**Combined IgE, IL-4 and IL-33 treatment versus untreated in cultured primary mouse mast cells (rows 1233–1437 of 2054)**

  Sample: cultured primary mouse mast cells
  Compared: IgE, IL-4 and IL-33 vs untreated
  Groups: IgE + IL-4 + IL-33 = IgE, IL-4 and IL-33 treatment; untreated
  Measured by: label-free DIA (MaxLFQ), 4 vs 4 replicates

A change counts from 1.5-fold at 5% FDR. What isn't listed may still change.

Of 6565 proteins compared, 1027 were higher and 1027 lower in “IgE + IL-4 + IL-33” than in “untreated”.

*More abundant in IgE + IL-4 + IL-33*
  Rpn1 (Dolichyl-diphosphooligosaccharide--protein glycosyltransferase subunit 1) [Q91YQ5] | 1.8-fold, 4/4 agree
  Ptprg (Receptor-type tyrosine-protein phosphatase gamma) [Q05909] | 1.8-fold, 4/4 agree
  Cbx3 (Chromobox protein homolog 3) [P23198] | 1.8-fold, 4/4 agree
  Mtco1 (Cytochrome c oxidase subunit 1) [P00397] | 1.8-fold, 4/4 agree
  Nherf1 (Na(+)/H(+) exchange regulatory cofactor NHE-RF1) [P70441] | 1.8-fold, 4/4 agree
  Tbxas1 (Thromboxane-A synthase) [P36423] | 1.8-fold, 4/4 agree
  Tmem9b (Transmembrane protein 9B) [Q9JJR8] | 1.8-fold, 4/4 agree
  Arcn1 (Coatomer subunit delta) [Q5XJY5] | 1.8-fold, 4/4 agree
  Ube2z (Ubiquitin-conjugating enzyme E2 Z) [Q3UE37] | 1.8-fold, 4/4 agree
  Prkra (Interferon-inducible double-stranded RNA-dependent protein kinase activator A) [Q9WTX2] | 1.8-fold, 4/4 agree
  Tmem181a (Transmembrane protein 181A) [Q3U3W2] | 1.7-fold, 4/4 agree
  Apmap (Adipocyte plasma membrane-associated protein) [Q9D7N9] | 1.7-fold, 4/4 agree
  Ten1 (CST complex subunit TEN1) [Q9D7K2] | 1.7-fold, 4/4 agree
  Cacybp (Calcyclin-binding protein) [Q9CXW3] | 1.7-fold, 4/4 agree
  Prdx5 (Peroxiredoxin-5, mitochondrial) [P99029] | 1.7-fold, 4/4 agree
  Pmm1 (Phosphomannomutase 1) [O35621] | 1.7-fold, 4/4 agree
  Tmed10 (Transmembrane emp24 domain-containing protein 10) [Q9D1D4] | 1.7-fold, 4/4 agree
  Tdg (G/T mismatch-specific thymine DNA glycosylase) [P56581] | 1.7-fold, 4/4 agree
  Ncbp2 (Nuclear cap-binding protein subunit 2) [Q9CQ49] | 1.7-fold, 4/4 agree
  Lxn (Latexin) [P70202] | 1.7-fold, 4/4 agree
  Hsd17b7 (3-keto-steroid reductase/17-beta-hydroxysteroid dehydrogenase 7) [O88736] | 1.7-fold, 4/4 agree
  Ganab (Neutral alpha-glucosidase AB) [Q8BHN3] | 1.7-fold, 4/4 agree
  Xpnpep1 (Xaa-Pro aminopeptidase 1) [Q6P1B1] | 1.7-fold, 4/4 agree
  Tpsb2 (Tryptase beta-2) [P21845] | 1.7-fold, 4/4 agree
  Praf2 (PRA1 family protein 2) [Q9JIG8] | 1.7-fold, 4/4 agree
  Pcmt1 (Protein-L-isoaspartate(D-aspartate) O-methyltransferase) [P23506] | 1.7-fold, 4/4 agree
  Dhrs11 (Dehydrogenase/reductase SDR family member 11) [Q3U0B3] | 1.7-fold, 4/4 agree
  Hint2 (Adenosine 5'-monophosphoramidase HINT2) [Q9D0S9] | 1.7-fold, 4/4 agree
  Lta4h (Leukotriene A-4 hydrolase) [P24527] | 1.7-fold, 4/4 agree
  Pi4k2b (Phosphatidylinositol 4-kinase type 2-beta) [Q8CBQ5] | 1.7-fold, 4/4 agree
  Zc3h12a (Endoribonuclease ZC3H12A) [Q5D1E7] | 1.7-fold, 4/4 agree
  Mzt2 (Mitotic-spindle organizing protein 2) [Q9CQ25] | 1.7-fold, 4/4 agree
  Rrbp1 (Ribosome-binding protein 1) [Q99PL5] | 1.7-fold, 4/4 agree
  Hm13 (Signal peptide peptidase) [Q9D8V0] | 1.7-fold, 4/4 agree
  Eml2 (Echinoderm microtubule-associated protein-like 2) [Q7TNG5] | 1.7-fold, 4/4 agree
  Rps24 (Small ribosomal subunit protein eS24) [P62849] | 1.7-fold, 4/4 agree
  F8a1 (40-kDa huntingtin-associated protein) [Q00558] | 1.7-fold, 4/4 agree
  Ptrhd1 (Putative peptidyl-tRNA hydrolase PTRHD1) [D3Z4S3] | 1.7-fold, 4/4 agree
  Pgk1 (Phosphoglycerate kinase 1) [P09411] | 1.7-fold, 4/4 agree
  Adam10 (Disintegrin and metalloproteinase domain-containing protein 10) [O35598] | 1.7-fold, 4/4 agree
  Cmip (C-Maf-inducing protein) [Q9D486] | 1.7-fold, 4/4 agree
  Rps23 (Small ribosomal subunit protein uS12) [P62267] | 1.7-fold, 4/4 agree
  Pmm2 (Phosphomannomutase 2) [Q9Z2M7] | 1.7-fold, 4/4 agree
  Ecm1 (Extracellular matrix protein 1) [Q61508] | 1.7-fold, 4/4 agree
  Utp11 (Probable U3 small nucleolar RNA-associated protein 11) [Q9CZJ1] | 1.7-fold, 4/4 agree
  Selenow (Selenoprotein W) [P63300] | 1.7-fold, 4/4 agree
  Lcp1 (Plastin-2) [Q61233] | 1.7-fold, 4/4 agree
  Idi1 (Isopentenyl-diphosphate Delta-isomerase 1) [P58044] | 1.7-fold, 4/4 agree
  Bag3 (BAG family molecular chaperone regulator 3) [Q9JLV1] | 1.7-fold, 4/4 agree
  Sec23b (Protein transport protein Sec23B) [Q9D662] | 1.7-fold, 4/4 agree
  Lamc1 (Laminin subunit gamma-1) [P02468] | 1.7-fold, 4/4 agree
  Ppa1 (Inorganic pyrophosphatase) [Q9D819] | 1.7-fold, 4/4 agree
  Elob (Elongin-B) [P62869] | 1.7-fold, 4/4 agree
  Ginm1 (Glycoprotein integral membrane protein 1) [Q91WR6] | 1.7-fold, 4/4 agree
  Serpine1 (Plasminogen activator inhibitor 1) [P22777] | 1.7-fold, 4/4 agree
  Hnrnpa2b1 (Heterogeneous nuclear ribonucleoproteins A2/B1) [O88569] | 1.7-fold, 4/4 agree
  Spns3 (Protein spinster homolog 3) [Q9D232] | 1.7-fold, 4/4 agree
  Hnrnph2 (Heterogeneous nuclear ribonucleoprotein H2) [P70333] | 1.7-fold, 4/4 agree
  Vmp1 (Vacuole membrane protein 1) [Q99KU0] | 1.7-fold, 4/4 agree
  Lypla2 (Acyl-protein thioesterase 2) [Q9WTL7] | 1.7-fold, 4/4 agree
  Prdx4 (Peroxiredoxin-4) [O08807] | 1.7-fold, 4/4 agree
  Ldha (L-lactate dehydrogenase A chain) [P06151] | 1.7-fold, 4/4 agree
  Mcat (Malonyl-CoA-acyl carrier protein transacylase, mitochondrial) [Q8R3F5] | 1.7-fold, 3/3 agree
  Prkci (Protein kinase C iota type) [Q62074] | 1.7-fold, 4/4 agree
  Ube2g2 (Ubiquitin-conjugating enzyme E2 G2) [P60605] | 1.7-fold, 4/4 agree
  Ubl5 (Ubiquitin-like protein 5) [Q9EPV8] | 1.7-fold, 4/4 agree
  Lgals9 (Galectin-9) [O08573] | 1.7-fold, 4/4 agree
  Mtch2 (Mitochondrial carrier homolog 2) [Q791V5] | 1.7-fold, 4/4 agree
  Spryd7 (SPRY domain-containing protein 7) [Q3TFQ1] | 1.7-fold, 4/4 agree
  Rpl35 (Large ribosomal subunit protein uL29) [Q6ZWV7] | 1.7-fold, 4/4 agree
  Abitram (Protein Abitram) [Q80ZQ9] | 1.7-fold, 4/4 agree
  Atg3 (Ubiquitin-like-conjugating enzyme ATG3) [Q9CPX6] | 1.7-fold, 4/4 agree
  Mov10 (Putative helicase MOV-10) [P23249] | 1.7-fold, 4/4 agree
  Pik3r1 (Phosphatidylinositol 3-kinase regulatory subunit alpha) [P26450] | 1.7-fold, 4/4 agree
  Gnb4 (Guanine nucleotide-binding protein subunit beta-4) [P29387] | 1.7-fold, 4/4 agree
  Mvd (Diphosphomevalonate decarboxylase) [Q99JF5] | 1.7-fold, 4/4 agree
  Txndc12 (Thioredoxin domain-containing protein 12) [Q9CQU0] | 1.7-fold, 4/4 agree
  Dctn5 (Dynactin subunit 5) [Q9QZB9] | 1.7-fold, 4/4 agree
  Cstf1 (Cleavage stimulation factor subunit 1) [Q99LC2] | 1.7-fold, 4/4 agree
  Naga (Alpha-N-acetylgalactosaminidase) [Q9QWR8] | 1.7-fold, 4/4 agree
  Vsig10 (V-set and immunoglobulin domain-containing protein 10) [D3YX43] | 1.7-fold, 4/4 agree
  Chpf2 (Hexosyltransferase) [Q3UU43] | 1.7-fold, 4/4 agree
  Plpbp (Pyridoxal phosphate homeostasis protein) [Q9Z2Y8] | 1.7-fold, 4/4 agree
  Pgs1 (CDP-diacylglycerol--glycerol-3-phosphate 3-phosphatidyltransferase, mitochondrial) [Q8BHF7] | 1.7-fold, 4/4 agree
  Sri (Sorcin) [Q6P069] | 1.7-fold, 4/4 agree
  Fgl2 (Fibroleukin) [P12804] | 1.7-fold, 4/4 agree
  Gdi1 (Rab GDP dissociation inhibitor alpha) [P50396] | 1.7-fold, 4/4 agree
  Dnaja4 (DnaJ homolog subfamily A member 4) [Q9JMC3] | 1.7-fold, 4/4 agree
  Arfgap3 (ADP-ribosylation factor GTPase-activating protein 3) [Q9D8S3] | 1.7-fold, 4/4 agree
  Snd1 (Staphylococcal nuclease domain-containing protein 1) [Q78PY7] | 1.7-fold, 4/4 agree
  Sdhc (Succinate dehydrogenase cytochrome b560 subunit, mitochondrial) [Q9CZB0] | 1.7-fold, 4/4 agree
  Sirt5 (NAD-dependent protein deacylase sirtuin-5, mitochondrial) [Q8K2C6] | 1.7-fold, 4/4 agree
  Sorl1 (Sortilin-related receptor) [O88307] | 1.7-fold, 4/4 agree
  Sec24d (Sec24-related gene family, member D (S. cerevisiae)) [Q6NXL1] | 1.7-fold, 4/4 agree
  Arf4 (ADP-ribosylation factor 4) [P61750] | 1.7-fold, 4/4 agree
  Ywhab (14-3-3 protein beta/alpha) [Q9CQV8] | 1.7-fold, 4/4 agree
  Fdx1 (Adrenodoxin, mitochondrial) [P46656] | 1.7-fold, 4/4 agree
  Ppt1 (Palmitoyl-protein thioesterase 1) [O88531] | 1.7-fold, 4/4 agree
  Cyp11a1 (Cholesterol side-chain cleavage enzyme, mitochondrial) [Q9QZ82] | 1.7-fold, 4/4 agree
  Btbd1 (BTB/POZ domain-containing protein 1) [P58544] | 1.7-fold, 2/2 agree
  Pnpo (Pyridoxine-5'-phosphate oxidase) [Q91XF0] | 1.7-fold, 4/4 agree
  Nomo1 (BOS complex subunit NOMO1) [Q6GQT9] | 1.7-fold, 4/4 agree

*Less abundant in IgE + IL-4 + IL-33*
  Mbip (MAP3K12-binding inhibitory protein 1) [Q99LQ1] | 1.8-fold, 4/4 agree
  Ncapd2 (Condensin complex subunit 1) [Q8K2Z4] | 1.8-fold, 4/4 agree
  Tut1 (Speckle targeted PIP5K1A-regulated poly(A) polymerase) [Q8R3F9] | 1.8-fold, 4/4 agree
  Haus1 (HAUS augmin-like complex subunit 1) [Q8BHX1] | 1.8-fold, 4/4 agree
  Tinf2 (TERF1-interacting nuclear factor 2) [Q9QXG9] | 1.8-fold, 2/2 agree
  rp9 (Retinitis pigmentosa 9 protein homolog) [P97762] | 1.8-fold, 4/4 agree
  Snrpf (Small nuclear ribonucleoprotein F) [P62307] | 1.8-fold, 4/4 agree
  Cpsf6 (Cleavage and polyadenylation specificity factor subunit 6) [Q6NVF9] | 1.8-fold, 4/4 agree
  Itga6 (Integrin alpha-6) [Q61739] | 1.8-fold, 4/4 agree
  Mrpl9 (Large ribosomal subunit protein bL9m) [Q99N94] | 1.8-fold, 4/4 agree
  Entr1 (Endosome-associated-trafficking regulator 1) [A2AIW0] | 1.8-fold, 4/4 agree
  Tfpt (TCF3 fusion partner homolog) [Q3U1J1] | 1.8-fold, 4/4 agree
  Uimc1 (BRCA1-A complex subunit RAP80) [Q5U5Q9] | 1.8-fold, 4/4 agree
  Paox (Peroxisomal N(1)-acetyl-spermine/spermidine oxidase) [Q8C0L6] | 1.8-fold, 4/4 agree
  Dlg2 (Disks large homolog 2) [Q91XM9] | 1.8-fold, 4/4 agree
  Acp6 (Lysophosphatidic acid phosphatase type 6) [Q8BP40] | 1.8-fold, 4/4 agree
  Dhx38 (RNA helicase) [Q80X98] | 1.8-fold, 4/4 agree
  Kdm4c (Lysine-specific demethylase 4C) [Q8VCD7] | 1.8-fold, 4/4 agree
  Ncoa5 (Nuclear receptor coactivator 5) [Q91W39] | 1.8-fold, 4/4 agree
  Sdad1 (Protein SDA1 homolog) [Q80UZ2] | 1.8-fold, 4/4 agree
  Nol6 (Nucleolar protein 6) [Q8R5K4] | 1.8-fold, 4/4 agree
  Kmt2c (Histone-lysine N-methyltransferase 2C) [Q8BRH4] | 1.8-fold, 4/4 agree
  Rbm19 (Probable RNA-binding protein 19) [Q8R3C6] | 1.8-fold, 4/4 agree
  Pigo (GPI ethanolamine phosphate transferase 3, catalytic subunit) [Q9JJI6] | 1.8-fold, 4/4 agree
  Terf2ip (Telomeric repeat-binding factor 2-interacting protein 1) [Q91VL8] | 1.8-fold, 4/4 agree
  Spire1 (Protein spire homolog 1) [A0A5H1ZRL1] | 1.8-fold, 4/4 agree
  Ticrr (Treslin) [Q8BQ33] | 1.8-fold, 4/4 agree
  Trrap (Transformation/transcription domain-associated protein) [Q80YV3] | 1.8-fold, 4/4 agree
  Mepce (7SK snRNA methylphosphate capping enzyme) [Q8K3A9] | 1.8-fold, 4/4 agree
  Irf2bpl (Probable E3 ubiquitin-protein ligase IRF2BPL) [Q8K3X4] | 1.8-fold, 4/4 agree
  Nktr (NK-tumor recognition protein) [P30415] | 1.8-fold, 4/4 agree
  Hdac7 (Histone deacetylase 7) [Q8C2B3] | 1.8-fold, 4/4 agree
  Tyw5 (tRNA wybutosine-synthesizing protein 5) [A2RSX7] | 1.7-fold, 4/4 agree
  Svil (Supervillin) [Q8K4L3] | 1.7-fold, 4/4 agree
  Dcaf11 (DDB1- and CUL4-associated factor 11) [Q91VU6] | 1.7-fold, 4/4 agree
  Nfkbib (NF-kappa-B inhibitor beta) [Q60778] | 1.7-fold, 4/4 agree
  Znf740 (Zinc finger protein 740) [Q6NZQ6] | 1.7-fold, 4/4 agree
  Smc3 (Structural maintenance of chromosomes protein 3) [Q9CW03] | 1.7-fold, 4/4 agree
  Lrif1 (Ligand-dependent nuclear receptor-interacting factor 1) [Q8CDD9] | 1.7-fold, 3/3 agree
  Gtf2h4 (General transcription factor IIH subunit 4) [O70422] | 1.7-fold, 4/4 agree
  Ppil1 (Peptidyl-prolyl cis-trans isomerase-like 1) [Q9D0W5] | 1.7-fold, 4/4 agree
  Kat7 (Histone acetyltransferase KAT7) [Q5SVQ0] | 1.7-fold, 4/4 agree
  Ndufb3 (NADH dehydrogenase [ubiquinone] 1 beta subcomplex subunit 3) [Q9CQZ6] | 1.7-fold, 4/4 agree
  Znf106 (Zinc finger protein 106) [O88466] | 1.7-fold, 4/4 agree
  Zc3h10 (Zinc finger CCCH domain-containing protein 10) [Q8R205] | 1.7-fold, 4/4 agree
  Ddx50 (ATP-dependent RNA helicase DDX50) [Q99MJ9] | 1.7-fold, 4/4 agree
  Tmem260 (Protein O-mannosyl-transferase TMEM260) [Q8BMD6] | 1.7-fold, 2/2 agree
  Fas (Tumor necrosis factor receptor superfamily member 6) [P25446] | 1.7-fold, 4/4 agree
  Rnf40 (E3 ubiquitin-protein ligase BRE1B) [Q3U319] | 1.7-fold, 4/4 agree
  Sptbn1 (Spectrin beta chain, non-erythrocytic 1) [Q62261] | 1.7-fold, 4/4 agree
  Ckap2l (Cytoskeleton-associated protein 2-like) [Q7TS74] | 1.7-fold, 4/4 agree
  Inf2 (Inverted formin-2) [Q0GNC1] | 1.7-fold, 4/4 agree
  Npat (Protein NPAT) [Q8BMA5] | 1.7-fold, 4/4 agree
  Dhx37 (DEAH (Asp-Glu-Ala-His) box polypeptide 37) [Q6NZL1] | 1.7-fold, 4/4 agree
  Kdm5a (Lysine-specific demethylase 5A) [Q3UXZ9] | 1.7-fold, 4/4 agree
  Ehmt1 (Histone-lysine N-methyltransferase EHMT1) [Q5DW34] | 1.7-fold, 4/4 agree
  H2bc3 (Histone H2B type 1-B) [Q64475] | 1.7-fold, 4/4 agree
  Ccdc71l (Coiled-coil domain-containing 71-like) [E9Q4T4] | 1.7-fold, 4/4 agree
  Mettl18 (Histidine protein methyltransferase 1 homolog) [Q9CZ09] | 1.7-fold, 4/4 agree
  Cntrl (Centriolin) [A2AL36] | 1.7-fold, 4/4 agree
  Parn (Poly(A)-specific ribonuclease PARN) [Q8VDG3] | 1.7-fold, 4/4 agree
  Capn15 (Calpain-15) [Q9JLG8] | 1.7-fold, 4/4 agree
  Pheta2 (Sesquipedalian-2) [Q14B98] | 1.7-fold, 4/4 agree
  Ddx24 (ATP-dependent RNA helicase DDX24) [Q9ESV0] | 1.7-fold, 4/4 agree
  Bcl7c (B-cell CLL/lymphoma 7 protein family member C) [O08664] | 1.7-fold, 4/4 agree
  Zmym2 (Zinc finger MYM-type protein 2) [Q9CU65] | 1.7-fold, 4/4 agree
  Ino80b (INO80 complex subunit B) [Q99PT3] | 1.7-fold, 4/4 agree
  Sart3 (Spliceosome associated factor 3, U4/U6 recycling protein) [Q9JLI8] | 1.7-fold, 4/4 agree
  Pcif1 (mRNA (2'-O-methyladenosine-N(6)-)-methyltransferase) [P59114] | 1.7-fold, 4/4 agree
  Rpp38 (Ribonuclease P protein subunit p38) [Q80UU2] | 1.7-fold, 4/4 agree
  Rsf1 (Remodeling and spacing factor 1) [E9PWW9] | 1.7-fold, 4/4 agree
  Znf800 (Zinc finger protein 800) [Q0VEE6] | 1.7-fold, 4/4 agree
  Sp140 (Sp140 nuclear body protein) [Q6NSQ5] | 1.7-fold, 4/4 agree
  2900026A02Rik (RIKEN cDNA 2900026A02 gene) [A0A1B0GR85] | 1.7-fold, 3/3 agree
  Acsf2 (Medium-chain acyl-CoA ligase ACSF2, mitochondrial) [Q8VCW8] | 1.7-fold, 4/4 agree
  Cd47 (Leukocyte surface antigen CD47) [Q61735] | 1.7-fold, 4/4 agree
  Tti2 (TELO2-interacting protein 2) [Q8BGV4] | 1.7-fold, 3/3 agree
  Samd1 (Sterile alpha motif domain-containing protein 1) [D3YXK1] | 1.7-fold, 4/4 agree
  Hs6st1 (Heparan-sulfate 6-O-sulfotransferase 1) [Q9QYK5] | 1.7-fold, 4/4 agree
  Gtf3c1 (General transcription factor 3C polypeptide 1) [Q8K284] | 1.7-fold, 4/4 agree
  Klf13 (Krueppel-like factor 13) [Q9JJZ6] | 1.7-fold, 4/4 agree
  Angel2 (Protein angel homolog 2) [Q8K1C0] | 1.7-fold, 4/4 agree
  Ccnt2 (Cyclin-T2) [Q7TQK0] | 1.7-fold, 4/4 agree
  Ttn (Titin) [A2ASS6] | 1.7-fold, 4/4 agree
  Phc3 (Polyhomeotic-like protein 3) [Q8CHP6] | 1.7-fold, 4/4 agree
  Papss1 (Bifunctional 3'-phosphoadenosine 5'-phosphosulfate synthase 1) [Q60967] | 1.7-fold, 4/4 agree
  Gng10 (Guanine nucleotide-binding protein G(I)/G(S)/G(O) subunit gamma-10) [Q9CXP8] | 1.7-fold, 4/4 agree
  Rbmx2 (RNA-binding motif protein, X-linked 2) [Q8R0F5] | 1.7-fold, 4/4 agree
  Ing1 (Inhibitor of growth protein 1) [Q9QXV3] | 1.7-fold, 4/4 agree
  Tbck (TBC domain-containing protein kinase-like protein) [Q8BM85] | 1.7-fold, 4/4 agree
  Afg1l (AFG1-like ATPase) [Q3V384] | 1.7-fold, 2/2 agree
  Tfdp1 (Transcription factor Dp-1) [Q08639] | 1.7-fold, 4/4 agree
  Dido1 (Death-inducer obliterator 1) [Q8C9B9] | 1.7-fold, 4/4 agree
  Dcun1d3 (DCN1-like protein 3) [Q8K0V2] | 1.7-fold, 4/4 agree
  Peak1 (Inactive tyrosine-protein kinase PEAK1) [Q69Z38] | 1.7-fold, 4/4 agree
  Nectin1 (Nectin-1) [Q9JKF6] | 1.7-fold, 4/4 agree
  Mrps15 (Small ribosomal subunit protein uS15m) [Q9DC71] | 1.7-fold, 4/4 agree
  Chd1 (Chromodomain-helicase-DNA-binding protein 1) [P40201] | 1.7-fold, 4/4 agree
  Brca1 (Breast cancer type 1 susceptibility protein homolog) [P48754] | 1.7-fold, 2/2 agree
  Tex10 (Testis-expressed protein 10) [Q3URQ0] | 1.7-fold, 4/4 agree
  Aggf1 (Angiogenic factor with G patch and FHA domains 1) [Q7TN31] | 1.7-fold, 2/2 agree
  Rhbdf1 (Inactive rhomboid protein 1) [Q6PIX5] | 1.7-fold, 4/4 agree
  Eri1 (3'-5' exoribonuclease 1) [Q7TMF2] | 1.7-fold, 4/4 agree